Os09g0252100 protein (Os09g0252100) in Oryza sativa

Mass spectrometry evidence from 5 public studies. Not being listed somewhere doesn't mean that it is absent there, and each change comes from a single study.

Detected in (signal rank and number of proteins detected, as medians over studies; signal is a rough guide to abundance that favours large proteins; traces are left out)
- cultured cells [#94 of 1900 (1 study)]
- shoot (Oryza sativa with Rhizoctonia solani) [#560 of 4300 (1 study)]
- shoot [#580 of 4300 (1 study)]
- seedling [#800 of 4200 (1 study)]
- leaf [#2300 of 8200 (2 studies, 2200 to 2300)]

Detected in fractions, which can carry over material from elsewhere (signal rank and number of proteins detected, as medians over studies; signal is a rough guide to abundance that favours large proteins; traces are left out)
- shoot, extracellular vesicles (Oryza sativa with Rhizoctonia solani) [#620 of 3300 (1 study)]
- shoot, extracellular vesicles [#700 of 3900 (1 study)]